NRIP3 (Nuclear receptor-interacting protein 3), Homo sapiens [Q9NQ35]

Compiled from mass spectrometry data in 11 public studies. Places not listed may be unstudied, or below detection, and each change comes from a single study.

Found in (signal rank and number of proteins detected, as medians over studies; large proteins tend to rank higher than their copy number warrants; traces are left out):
hippocampus; no. 3300 of 5300 (1 study)
DKFZ-BT66 cells; no. 3900 of 5700 (1 study)

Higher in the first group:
MG132 vs DMSO in complete medium [human HEK293T cells]: quantified only in MG132 complete (n=4)
MLN4924 vs DMSO in complete medium [human HEK293T cells]: quantified only in MLN complete (n=4)
elesclomol with CuCl2 vs vehicle (DMSO) [human HT-1080 fibrosarcoma cells]: 3-fold (n=3)
NCGC-6782 (1 µM, 24 h) vs DMSO [human HT-1080 cells]: 2.8-fold (n=4)
hydrogen peroxide (2 h, lysed 24 h later) vs untreated [proliferative early-passage human IMR90 lung fibroblasts]: 2.6-fold (n=3)
8 uM Bortezomib (4 h) vs untreated, proliferative cells [human IMR90 lung fibroblasts]: 2.9-fold (n=4)
8 uM Bortezomib (4 h) vs untreated, senescent cells [human IMR90 lung fibroblasts]: 2.4-fold (n=4)
erdafitinib-resistant vs parental [human JMSU1 bladder cancer cells]: 1.6-fold (n=3)

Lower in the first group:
DMAG-17 (3 days) vs untreated [proliferative early-passage human IMR90 lung fibroblasts]: quantified only in untreated (n=3)
serum starvation (0.01% FBS, 1 day) vs complete medium [proliferative early-passage human IMR90 lung fibroblasts]: quantified only in untreated (n=3)
RMC-7977 (168 h) vs DMSO [human PANC-1 pancreatic cancer cells]: 2.3-fold (n=3)
Sertoli cell only syndrome vs obstructive azoospermia with normal spermatogenesis [formalin-fixed paraffin-embedded testis biopsies from men with azoospermia]: 1.6-fold (n=9)
MVA infection (4 h) vs mock-infected (4 h) [PMA-differentiated human THP-1 macrophages]: 2.4-fold (n=2)
MVA infection (12 h) vs mock-infected (12 h) [PMA-differentiated human THP-1 macrophages]: 5.6-fold (n=2)
MVA infection with cytosine arabinoside (12 h) vs mock-infected (12 h) [PMA-differentiated human THP-1 macrophages]: 4.8-fold (n=2)
heat-inactivated MVA (12 h) vs mock-infected (12 h) [PMA-differentiated human THP-1 macrophages]: 2.2-fold (n=2)

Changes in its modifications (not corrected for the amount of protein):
S40 phosphorylation (Q9NQ35): 10% serum (10 min) vs untreated [human cardiac myocytes (HCM) in culture]: 2.5-fold lower (n=4)